**RPL35B – Large ribosomal subunit protein uL29B in Saccharomyces cerevisiae**

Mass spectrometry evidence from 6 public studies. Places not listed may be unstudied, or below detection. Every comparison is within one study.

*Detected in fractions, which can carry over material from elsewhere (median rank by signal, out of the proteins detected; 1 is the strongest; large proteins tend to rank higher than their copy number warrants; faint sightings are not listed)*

* cultured cells, ribosomes	rank 170 of 1900 (1 study)
* cultured cells, vacuolar membrane	rank 410 of 2600 (1 study)
* cultured cells, nucleus	rank 480 of 3400 (1 study)
* cultured cells, chromatin	rank 590 of 4600 (1 study)

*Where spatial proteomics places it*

* ribosome	yeast cells

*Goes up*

* 12 °C vs 30 °C, in Saccharomyces cerevisiae bioethanol strain Ethanol Red grown in anaerobic glucose-limited chemostats: 3.6x (n=3)